# Sus scrofa NP_001254763.1, protein disulfide-isomerase A4 precursor

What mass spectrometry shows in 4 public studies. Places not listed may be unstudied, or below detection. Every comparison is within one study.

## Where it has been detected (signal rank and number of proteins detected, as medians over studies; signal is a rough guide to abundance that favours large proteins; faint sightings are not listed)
muscle satellite cells  #300 of 2700 (1 study)
mandibular alveolar bone  #160 of 400 (1 study)
maxillary alveolar bone  #170 of 430 (1 study)
skeletal muscle (thigh)  #460 of 1700 (1 study)
skeletal muscle (upper arm)  #440 of 1600 (1 study)
skeletal muscle  #520 of 1800 (2 studies, 460 to 590)
heart  #550 of 1300 (2 studies, 480 to 620)

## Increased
DMD exon 52 deletion vs wild type, younger than 1 week — skeletal muscle of domestic pigs — 1.5x (n=4)